Title: CBFD_NFYB_HMF domain-containing protein (POLE3), Gallus gallus

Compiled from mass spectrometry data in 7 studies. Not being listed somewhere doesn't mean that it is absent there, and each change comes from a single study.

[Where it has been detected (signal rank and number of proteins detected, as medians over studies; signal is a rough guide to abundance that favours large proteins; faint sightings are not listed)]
  chondrogenic micromass culture; #950 of 5900 (1 study)
  DT40 cells; #1800 of 5100 (2 studies, 1400 to 2200)
  midbrain; #2500 of 5800 (1 study)
  bursa of Fabricius (Gallus gallus with Reticuloendotheliosis virus); #3100 of 5600 (1 study)
  liver; #3600 of 5300 (1 study)

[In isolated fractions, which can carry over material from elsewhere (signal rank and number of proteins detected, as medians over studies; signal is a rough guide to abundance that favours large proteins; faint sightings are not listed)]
  DT40 cells, chromatin; #870 of 4200 (1 study)

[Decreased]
  chondrogenic micromass cultures from chicken embryonic limb bud chondroprogenitor cells; day 15 vs day 1 of chondrogenic culture: 2.5× (n=3)
  chondrogenic micromass cultures from chicken embryonic limb bud chondroprogenitor cells; day 6 vs day 1 of chondrogenic culture: 1.7× (n=3)

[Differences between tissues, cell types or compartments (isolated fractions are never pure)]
  Gallus gallus embryo cells; migrasomes (trypsin) vs cell body: 1.6× lower (n=2)